== Epithelial splicing regulatory protein 1 (D7PBN3) in Homo sapiens ==

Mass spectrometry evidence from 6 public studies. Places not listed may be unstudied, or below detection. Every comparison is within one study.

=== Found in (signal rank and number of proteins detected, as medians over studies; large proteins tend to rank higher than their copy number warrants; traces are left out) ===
- organotypic epidermis; rank 1300 of 6700 (1 study)
- TIG-3 cells; rank 3100 of 6700 (1 study)
- craniopharyngioma; rank 3200 of 5300 (1 study)
- PC-3 cells; rank 4000 of 7500 (1 study)
- HEK293 cells; rank 4600 of 8200 (1 study)
- U-87 MG cells; rank 4700 of 7400 (1 study)
- RKO cells; rank 4900 of 7400 (1 study)
- A549 cells; rank 5300 of 8200 (1 study)
- GAMG cells; rank 5100 of 7400 (1 study)

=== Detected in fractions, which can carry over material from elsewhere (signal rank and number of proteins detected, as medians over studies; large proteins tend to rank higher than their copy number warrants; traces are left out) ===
- naive pluripotent stem cells, chromatin; rank 510 of 5600 (1 study)

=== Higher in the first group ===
- triple-negative breast tumor vs matched adjacent non-tumor tissue — surgically resected breast tissue from patients with triple-negative breast cancer — 2.1x (n=9)